**PA1123, PA1123-like domain-containing protein in Pseudomonas aeruginosa**

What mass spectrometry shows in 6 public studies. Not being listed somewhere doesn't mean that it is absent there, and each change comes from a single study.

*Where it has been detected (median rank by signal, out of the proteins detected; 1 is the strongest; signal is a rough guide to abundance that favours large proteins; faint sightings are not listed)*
cultured cells; #1500 of 3200 (4 studies, 1300 to 2300)
cultured cells (Pseudomonas aeruginosa with Pseudomonas phage WCHPA-P1); #2300 of 3400 (1 study)

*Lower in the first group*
oxaborole-resistant mutant 11 vs wild type [Pseudomonas aeruginosa cultured in LB medium to early stationary phase]: 2x (n=4)